# Mybphl (Myosin-binding protein H-like) in Mus musculus [Q5FW53]

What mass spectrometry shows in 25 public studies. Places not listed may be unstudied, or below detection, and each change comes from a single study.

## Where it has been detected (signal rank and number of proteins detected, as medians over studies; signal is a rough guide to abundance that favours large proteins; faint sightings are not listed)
• left atrium: no. 170 of 5300 (2 studies, 100 to 230)
• right atrium: no. 180 of 5500 (2 studies, 100 to 270)
• aortic root: no. 1100 of 2400 (1 study)
• cardiomyocytes: no. 1600 of 5500 (1 study)
• heart: no. 1800 of 4300 (10 studies, middle half 1000 to 2200)
• thoracic aorta: no. 2600 of 7900 (1 study)
• lung: no. 2900 of 6600 (8 studies, middle half 2400 to 3600)

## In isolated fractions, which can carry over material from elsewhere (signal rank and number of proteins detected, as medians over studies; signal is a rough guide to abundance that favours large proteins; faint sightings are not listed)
• heart, membranes: no. 540 of 4900 (1 study)
• heart, mitochondria: no. 580 of 2000 (1 study)

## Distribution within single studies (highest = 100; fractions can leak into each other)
• right atrium 100, left atrium 93, right ventricle 1, left ventricle 1

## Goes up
• hearts of mice | AAV wild-type Rbm20 vs PBS, in wild-type mice | 3.5× (n=4)

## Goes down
• lung of adult male C57BL/6 mice | LPS plus insulin vs saline control | 1.6× (n=3)
• ventricular septum of male C57BL/6J mice | old (20 months) vs young (3 months) | 2.3× (n=5)

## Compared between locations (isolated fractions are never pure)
• heart tissue of mice | left atrium vs left ventricle | 7600× higher (n=3)
• heart tissue of mice | right atrium vs right ventricle | 3100× higher (n=3)